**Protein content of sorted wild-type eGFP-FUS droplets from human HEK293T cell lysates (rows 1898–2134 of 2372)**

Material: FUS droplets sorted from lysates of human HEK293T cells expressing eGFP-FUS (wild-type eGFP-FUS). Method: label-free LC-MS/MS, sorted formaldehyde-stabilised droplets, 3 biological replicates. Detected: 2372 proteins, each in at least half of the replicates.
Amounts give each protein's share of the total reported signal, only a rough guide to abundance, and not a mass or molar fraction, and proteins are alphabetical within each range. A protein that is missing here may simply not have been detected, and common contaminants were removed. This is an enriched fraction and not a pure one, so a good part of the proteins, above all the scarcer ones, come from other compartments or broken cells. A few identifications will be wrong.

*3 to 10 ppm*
gene	protein_id	description	annotated_in
ABCB10	Q9NRK6	ATP-binding cassette sub-family B member 10, mitochondrial	mitochondrion
ABCC1	P33527	Multidrug resistance-associated protein 1	cell membrane and basolateral cell membrane
ACADSB	P45954	Short/branched chain specific acyl-CoA dehydrogenase, mitochondrial	mitochondrion
ACSL4	O60488	Long-chain-fatty-acid--CoA ligase 4	mitochondrion and peroxisome
ADISSP	Q9GZN8	Adipose-secreted signaling protein	secreted
ADPGK	Q9BRR6	ADP-dependent glucokinase	secreted
AKAP9	Q99996	A-kinase anchor protein 9	Golgi and cytoplasm
ALCAM	Q13740	CD166 antigen	cell membrane and cell projection
ALDH5A1	P51649	Succinate-semialdehyde dehydrogenase, mitochondrial	mitochondrion
AP2S1	P53680	AP-2 complex subunit sigma	cell membrane and membrane
APAF1	O14727	Apoptotic protease-activating factor 1	cytoplasm
APPL1	Q9UKG1	DCC-interacting protein 13-alpha	early endosome membrane and nucleus
ARF6	P62330	ADP-ribosylation factor 6	cytoplasm and cytosol
ARFGEF2	Q9Y6D5	Brefeldin A-inhibited guanine nucleotide-exchange protein 2	cytoplasm and membrane
ARIH2	O95376	E3 ubiquitin-protein ligase ARIH2	nucleus and cytoplasm
ASCC2	Q9H1I8	Activating signal cointegrator 1 complex subunit 2	nucleus
ATAD2	Q6PL18	ATPase family AAA domain-containing protein 2	nucleus
ATG4B	Q9Y4P1	Cysteine protease ATG4B	cytoplasm and cytosol
ATL2	Q8NHH9	Atlastin-2	endoplasmic reticulum
ATP1B1	P05026	Sodium/potassium-transporting ATPase subunit beta-1	cell membrane and apical cell membrane
ATP5ME	P56385	ATP synthase F(0) complex subunit e, mitochondrial	mitochondrion
ATP5MK	Q96IX5	ATP synthase F(0) complex subunit k, mitochondrial	mitochondrion
ATP6V0A1	Q93050	V-type proton ATPase 116 kDa subunit a 1	cytoplasmic vesicle and clathrin-coated vesicle membrane
ATP6V1C1	P21283	V-type proton ATPase subunit C 1	cytoplasmic vesicle and secretory vesicle
AUP1	Q9Y679	Lipid droplet-regulating VLDL assembly factor AUP1	endoplasmic reticulum and lipid droplet
B4GAT1	O43505	Beta-1,4-glucuronyltransferase 1	Golgi
BAG2	O95816	BAG family molecular chaperone regulator 2	
BCKDK	O14874	Branched-chain alpha-ketoacid dehydrogenase kinase	mitochondrion
BCS1L	Q9Y276	Mitochondrial chaperone BCS1	mitochondrion
BOP1	Q14137	Ribosome biogenesis protein BOP1	nucleus and nucleolus
CAB39	Q9Y376	Calcium-binding protein 39	cytoplasm
CAT	P04040	Catalase	peroxisome
CDC123	O75794	Translation initiation factor eIF2 assembly protein	cytoplasm
CDIPT	O14735	CDP-diacylglycerol--inositol 3-phosphatidyltransferase	endoplasmic reticulum and cell membrane
CFAP20	Q9Y6A4	Cilia- and flagella-associated protein 20	nucleus and cytoplasm
CHUK	O15111	Inhibitor of nuclear factor kappa-B kinase subunit alpha	cytoplasm and nucleus
CISD1	Q9NZ45	CDGSH iron-sulfur domain-containing protein 1	mitochondrion
CLASP1	Q7Z460	CLIP-associating protein 1	cytoplasm and cytoskeleton
CLN6	Q9NWW5	Ceroid-lipofuscinosis neuronal protein 6	endoplasmic reticulum
CLPP	Q16740	ATP-dependent Clp protease proteolytic subunit, mitochondrial	mitochondrion
CNOT11	Q9UKZ1	CCR4-NOT transcription complex subunit 11	cytoplasm and nucleus
COLGALT1	Q8NBJ5	Procollagen galactosyltransferase 1	endoplasmic reticulum
COQ8A	Q8NI60	Atypical kinase COQ8A, mitochondrial	mitochondrion
COX15	Q7KZN9	Heme A synthase COX15	mitochondrion
CWC22	Q9HCG8	Pre-mRNA-splicing factor CWC22 homolog	nucleus
DBNL	Q9UJU6	Drebrin-like protein	cytoplasm and cytoskeleton
DCAF1	Q9Y4B6	DDB1- and CUL4-associated factor 1	cytoplasm and nucleus
DCUN1D5	Q9BTE7	DCN1-like protein 5	nucleus and cytoplasm
DDI2	Q5TDH0	Protein DDI1 homolog 2	cytoplasm and cytosol
DDX51	Q8N8A6	ATP-dependent RNA helicase DDX51	nucleus and nucleolus
DHFR	P00374	Dihydrofolate reductase	mitochondrion and cytoplasm
DHRS7B	Q6IAN0	Dehydrogenase/reductase SDR family member 7B	endoplasmic reticulum
DHX40	Q8IX18	Probable ATP-dependent RNA helicase DHX40	
DIAPH2	O60879	Protein diaphanous homolog 2	cytoplasm and cytosol
DNAH8	Q96JB1	Dynein axonemal heavy chain 8	cytoplasm and cytoskeleton
DNAJB6	O75190	DnaJ homolog subfamily B member 6	cytoplasm and perinuclear region
DOCK11	Q5JSL3	Dedicator of cytokinesis protein 11	
DPH5	Q9H2P9	Diphthine methyl ester synthase	
DUSP9	Q99956	Dual specificity protein phosphatase 9	cytoplasm
EFL1	Q7Z2Z2	Elongation factor-like GTPase 1	
EIF1	P41567	Eukaryotic translation initiation factor 1	cytoplasm
EIF2D	P41214	Eukaryotic translation initiation factor 2D	cytoplasm
EIF3J	O75822	Eukaryotic translation initiation factor 3 subunit J	cytoplasm
ELP3	Q9H9T3	Elongator complex protein 3	cytoplasm and nucleus
EMC3	Q9P0I2	ER membrane protein complex subunit 3	endoplasmic reticulum
EMC8	O43402	ER membrane protein complex subunit 8	endoplasmic reticulum
EP300	Q09472	Histone acetyltransferase p300	cytoplasm and nucleus
EPB41	P11171	Protein 4.1	cytoplasm and cytoskeleton
EPS15L1	Q9UBC2	Epidermal growth factor receptor substrate 15-like 1	cell membrane and nucleus
ERP29	P30040	Endoplasmic reticulum resident protein 29	endoplasmic reticulum and melanosome
EXOSC6	Q5RKV6	Exosome complex component MTR3	cytoplasm and nucleus
FAF1	Q9UNN5	FAS-associated factor 1	nucleus
FAR1	Q8WVX9	Fatty acyl-CoA reductase 1	peroxisome
FKBP1A	P62942	Peptidyl-prolyl cis-trans isomerase FKBP1A	cytoplasm and cytosol
FKBP3	Q00688	Peptidyl-prolyl cis-trans isomerase FKBP3	nucleus
GCC2	Q8IWJ2	GRIP and coiled-coil domain-containing protein 2	cytoplasm and Golgi
GEMIN2	O14893	Gem-associated protein 2	nucleus and gem
GIPC1	O14908	PDZ domain-containing protein GIPC1	cytoplasm and membrane
GLDC	P23378	Glycine dehydrogenase (decarboxylating), mitochondrial	mitochondrion
GNA11	P29992	Guanine nucleotide-binding protein subunit alpha-11	cell membrane and cytoplasm
GNA13	Q14344	Guanine nucleotide-binding protein subunit alpha-13	cell membrane and melanosome
GNAI2	P04899	Guanine nucleotide-binding protein G(i) subunit alpha-2	cytoplasm and cytoskeleton
GNPAT	O15228	Dihydroxyacetone phosphate acyltransferase	peroxisome
GNPNAT1	Q96EK6	Glucosamine 6-phosphate N-acetyltransferase	Golgi and endosome membrane
GOLGA4	Q13439	Golgin subfamily A member 4	cytoplasm and Golgi
GSR	P00390	Glutathione reductase, mitochondrial	mitochondrion and cytoplasm
GYG1	P46976	Glycogenin-1	cytoplasm and nucleus
HELB	Q8NG08	DNA helicase B	nucleus and cytoplasm
HLTF	Q14527	Helicase-like transcription factor	cytoplasm and nucleus
HSPA14	Q0VDF9	Heat shock 70 kDa protein 14	cytoplasm and cytosol
HTRA2	O43464	Serine protease HTRA2, mitochondrial	mitochondrion and endoplasmic reticulum
ICE2	Q659A1	Little elongation complex subunit 2	nucleus
ICMT	O60725	Protein-S-isoprenylcysteine O-methyltransferase	endoplasmic reticulum
IK	Q13123	Protein Red	nucleus and nucleoplasm
INTS14	Q96SY0	Integrator complex subunit 14	nucleus
INTS2	Q9H0H0	Integrator complex subunit 2	nucleus and cytoplasm
INTS4	Q96HW7	Integrator complex subunit 4	nucleus and cytoplasm
ISOC2	Q96AB3	Isochorismatase domain-containing protein 2	cytoplasm and nucleus
KCMF1	Q9P0J7	E3 ubiquitin-protein ligase KCMF1	cytoplasm and late endosome
KRT18	P05783	Keratin, type I cytoskeletal 18	nucleus and cytoplasm
KRT19	P08727	Keratin, type I cytoskeletal 19	
LARP4	Q71RC2	La-related protein 4	cytoplasm and stress granule
LNPEP	Q9UIQ6	Leucyl-cystinyl aminopeptidase	cell membrane and secreted
LUC7L	Q9NQ29	Putative RNA-binding protein Luc7-like 1	
LYPLA2	O95372	Acyl-protein thioesterase 2	cytoplasm
M6PR	P20645	Cation-dependent mannose-6-phosphate receptor	lysosome
MACROD1	Q9BQ69	ADP-ribose glycohydrolase MACROD1	nucleus
MAIP1	Q8WWC4	m-AAA protease-interacting protein 1, mitochondrial	mitochondrion
MARCKSL1	P49006	MARCKS-related protein	cytoplasm and cytoskeleton
MBD3	O95983	Methyl-CpG-binding domain protein 3	nucleus and chromosome
MBOAT7	Q96N66	Membrane-bound acylglycerophosphatidylinositol O-acyltransferase MBOAT7	endoplasmic reticulum
MCMBP	Q9BTE3	Mini-chromosome maintenance complex-binding protein	nucleus
ME2	P23368	NAD-dependent malic enzyme, mitochondrial	mitochondrion
MPC1	Q9Y5U8	Mitochondrial pyruvate carrier 1	mitochondrion
MRM3	Q9HC36	rRNA methyltransferase 3, mitochondrial	mitochondrion
MRPL16	Q9NX20	Large ribosomal subunit protein uL16m	mitochondrion
MRPL18	Q9H0U6	Large ribosomal subunit protein uL18m	mitochondrion
MRPS26	Q9BYN8	Small ribosomal subunit protein mS26	mitochondrion
MYO6	Q9UM54	Unconventional myosin-VI	Golgi and nucleus
NCDN	Q9UBB6	Neurochondrin	cytoplasm and cytosol
NCKIPSD	Q9NZQ3	NCK-interacting protein with SH3 domain	nucleus
NDUFA11	Q86Y39	NADH dehydrogenase [ubiquinone] 1 alpha subcomplex subunit 11	mitochondrion
NDUFAF2	Q8N183	NADH dehydrogenase [ubiquinone] 1 alpha subcomplex assembly factor 2	mitochondrion
NDUFV2	P19404	NADH dehydrogenase [ubiquinone] flavoprotein 2, mitochondrial	mitochondrion
NECTIN2	Q92692	Nectin-2	cell membrane
NEK7	Q8TDX7	Serine/threonine-protein kinase Nek7	nucleus and cytoplasm
NHEJ1	Q9H9Q4	Non-homologous end-joining factor 1	nucleus and chromosome
NIBAN2	Q96TA1	Protein Niban 2	cytoplasm and cytosol
NIFK	Q9BYG3	MKI67 FHA domain-interacting nucleolar phosphoprotein	nucleus and nucleolus
NOL10	Q9BSC4	Nucleolar protein 10	nucleus and nucleolus
NSFL1C	Q9UNZ2	NSFL1 cofactor p47	nucleus and Golgi
NSUN5	Q96P11	28S rRNA (cytosine-C(5))-methyltransferase	nucleus and nucleolus
NUB1	Q9Y5A7	NEDD8 ultimate buster 1	nucleus
NUP50	Q9UKX7	Nuclear pore complex protein Nup50	nucleus and nuclear pore complex
NUP54	Q7Z3B4	Nucleoporin p54	nucleus and nuclear pore complex
NUP85	Q9BW27	Nuclear pore complex protein Nup85	nucleus and nuclear pore complex
ORC2	Q13416	Origin recognition complex subunit 2	nucleus
OSBPL11	Q9BXB4	Oxysterol-binding protein-related protein 11	late endosome membrane and Golgi
P4HA2	O15460	Prolyl 4-hydroxylase subunit alpha-2	endoplasmic reticulum
PCF11	O94913	Pre-mRNA cleavage complex 2 protein Pcf11	nucleus
PCID2	Q5JVF3	PCI domain-containing protein 2	cytoplasm and nucleus
PEX14	O75381	Peroxisomal membrane protein PEX14	peroxisome
PHF5A	Q7RTV0	PHD finger-like domain-containing protein 5A	nucleus
PKN2	Q16513	Serine/threonine-protein kinase N2	cytoplasm and nucleus
PLA2G4A	P47712	Cytosolic phospholipase A2	cytoplasm and Golgi
PLAA	Q9Y263	Phospholipase A-2-activating protein	nucleus and cytoplasm
PLCG1	P19174	1-phosphatidylinositol 4,5-bisphosphate phosphodiesterase gamma-1	cell projection and lamellipodium
PLK1	P53350	Serine/threonine-protein kinase PLK1	nucleus and chromosome
PMVK	Q15126	Phosphomevalonate kinase	cytoplasm and cytosol
POLA2	Q14181	DNA polymerase alpha subunit B	nucleus
POLR2H	P52434	DNA-directed RNA polymerases I, II, and III subunit RPABC3	nucleus and nucleolus
POLR3C	Q9BUI4	DNA-directed RNA polymerase III subunit RPC3	nucleus
POMP	Q9Y244	Proteasome maturation protein	cytoplasm and cytosol
PPM1A	P35813	Protein phosphatase 1A	nucleus and cytoplasm
PPME1	Q9Y570	Protein phosphatase methylesterase 1	
PRC1	O43663	Protein regulator of cytokinesis 1	nucleus and cytoplasm
PREP	P48147	Prolyl endopeptidase	cytoplasm
PRIM1	P49642	DNA primase small subunit	
PRKAB1	Q9Y478	5'-AMP-activated protein kinase subunit beta-1	
PRKACB	P22694	cAMP-dependent protein kinase catalytic subunit beta	cytoplasm and cell membrane
PSMG1	O95456	Proteasome assembly chaperone 1	cytoplasm and endoplasmic reticulum
PTP4A2	Q12974	Protein tyrosine phosphatase type IVA 2	cell membrane and early endosome
PYCR3	Q53H96	Pyrroline-5-carboxylate reductase 3	cytoplasm
RAB18	Q9NP72	Ras-related protein Rab-18	endoplasmic reticulum and Golgi
RAD21	O60216	Double-strand-break repair protein rad21 homolog	nucleus and chromosome
RBM15B	Q8NDT2	Putative RNA-binding protein 15B	nucleus and nucleoplasm
RBM26	Q5T8P6	RNA-binding protein 26	
RBM42	Q9BTD8	RNA-binding protein 42	nucleus and cytoplasm
RBM5	P52756	RNA-binding protein 5	nucleus
RBX1	P62877	E3 ubiquitin-protein ligase RBX1	cytoplasm and nucleus
RMDN3	Q96TC7	Regulator of microtubule dynamics protein 3	mitochondrion and cytoplasm
RNF138	Q8WVD3	E3 ubiquitin-protein ligase RNF138	chromosome
RNF20	Q5VTR2	E3 ubiquitin-protein ligase BRE1A	nucleus
RPP38	P78345	Ribonuclease P protein subunit p38	nucleus and nucleolus
RPRD1A	Q96P16	Regulation of nuclear pre-mRNA domain-containing protein 1A	nucleus
RRP8	O43159	Ribosomal RNA-processing protein 8	nucleus and nucleolus
RSU1	Q15404	Ras suppressor protein 1	
RTF2	Q9BY42	Replication termination factor 2	chromosome
S100A8	P05109	Protein S100-A8	secreted and cytoplasm
S100A9	P06702	Protein S100-A9	secreted and cytoplasm
SAP18	O00422	Histone deacetylase complex subunit SAP18	nucleus and cytoplasm
SCO2	O43819	Protein SCO2 homolog, mitochondrial	mitochondrion
SCPEP1	Q9HB40	Retinoid-inducible serine carboxypeptidase	secreted
SEC24D	O94855	Protein transport protein Sec24D	cytoplasmic vesicle and copii-coated vesicle membrane
SEC62	Q99442	Translocation protein SEC62	endoplasmic reticulum
SETD1A	O15047	Histone-lysine N-methyltransferase SETD1A	nucleus and chromosome
SKP1	P63208	S-phase kinase-associated protein 1	
SLAIN1	Q8ND83	SLAIN motif-containing protein 1	cytoplasm and cytoskeleton
SLC12A2	P55011	Solute carrier family 12 member 2	basolateral cell membrane
SLC12A9	Q9BXP2	Solute carrier family 12 member 9	cell membrane and lysosome
SLC25A17	O43808	Peroxisomal membrane protein PMP34	cytoplasm and peroxisome
SLC27A4	Q6P1M0	Long-chain fatty acid transport protein 4	endoplasmic reticulum
SLC38A1	Q9H2H9	Sodium-coupled neutral amino acid symporter 1	cell membrane
SLC39A7	Q92504	Zinc transporter SLC39A7	endoplasmic reticulum and Golgi
SMC6	Q96SB8	Structural maintenance of chromosomes protein 6	nucleus and chromosome
SNX3	O60493	Sorting nexin-3	early endosome and cytoplasmic vesicle
SON	P18583	Protein SON	nucleus
SRPK2	P78362	SRSF protein kinase 2	cytoplasm and nucleus
SRSF11	Q05519	Serine/arginine-rich splicing factor 11	nucleus
STUB1	Q9UNE7	E3 ubiquitin-protein ligase CHIP	cytoplasm and nucleus
STX18	Q9P2W9	Syntaxin-18	endoplasmic reticulum and Golgi
STXBP1	P61764	Syntaxin-binding protein 1	cytoplasm and cytosol
SUPT7L	O94864	STAGA complex 65 subunit gamma	nucleus
TARS2	Q9BW92	Threonine--tRNA ligase, mitochondrial	mitochondrion
TBC1D15	Q8TC07	TBC1 domain family member 15	cytoplasm
TBC1D9B	Q66K14	TBC1 domain family member 9B	membrane
TFCP2	Q12800	Alpha-globin transcription factor CP2	nucleus
THOP1	P52888	Thimet oligopeptidase	cytoplasm
TM9SF2	Q99805	Transmembrane 9 superfamily member 2	endosome membrane and Golgi
TMX4	Q9H1E5	Thioredoxin-related transmembrane protein 4	nucleus and endoplasmic reticulum
TPD52L2	O43399	Tumor protein D54	
TRIM33	Q9UPN9	E3 ubiquitin-protein ligase TRIM33	nucleus
TSC2	P49815	Tuberin	lysosome and cytoplasm
TTC28	Q96AY4	Tetratricopeptide repeat protein 28	cytoplasm and cytoskeleton
TYMS	P04818	Thymidylate synthase	nucleus and cytoplasm
UBAP2L	Q14157	Ubiquitin-associated protein 2-like	nucleus and chromosome
UBE2Z	Q9H832	Ubiquitin-conjugating enzyme E2 Z	cytoplasm and nucleus
UBQLN4	Q9NRR5	Ubiquilin-4	nucleus and cytoplasm
UBR2	Q8IWV8	E3 ubiquitin-protein ligase UBR2	nucleus and chromosome
UBXN1	Q04323	UBX domain-containing protein 1	cytoplasm
USP19	O94966	Ubiquitin carboxyl-terminal hydrolase 19	endoplasmic reticulum
USP22	Q9UPT9	Ubiquitin carboxyl-terminal hydrolase 22	nucleus and cytoplasm
USP48	Q86UV5	Ubiquitin carboxyl-terminal hydrolase 48	cytoplasm and nucleus
UTP20	O75691	Small subunit processome component 20 homolog	nucleus and nucleolus
VAC14	Q08AM6	Protein VAC14 homolog	endosome membrane and microsome membrane
VAMP3	Q15836	Vesicle-associated membrane protein 3	early endosome membrane and recycling endosome membrane
VPS16	Q9H269	Vacuolar protein sorting-associated protein 16 homolog	late endosome membrane and lysosome
VPS53	Q5VIR6	Vacuolar protein sorting-associated protein 53 homolog	Golgi and endosome membrane
VWA8	A3KMH1	von Willebrand factor A domain-containing protein 8	mitochondrion and peroxisome
WDR11	Q9BZH6	WD repeat-containing protein 11	cytoplasm and cytoskeleton
WDR26	Q9H7D7	WD repeat-containing protein 26	cytoplasm and nucleus
WDR36	Q8NI36	WD repeat-containing protein 36	nucleus and nucleolus
WDR5	P61964	WD repeat-containing protein 5	nucleus
XPO4	Q9C0E2	Exportin-4	cytoplasm and nucleus
YBX3	P16989	Y-box-binding protein 3	cytoplasm and nucleus
ZNF638	Q14966	Zinc finger protein 638	nucleus
ZPR1	O75312	Zinc finger protein ZPR1	nucleus and nucleolus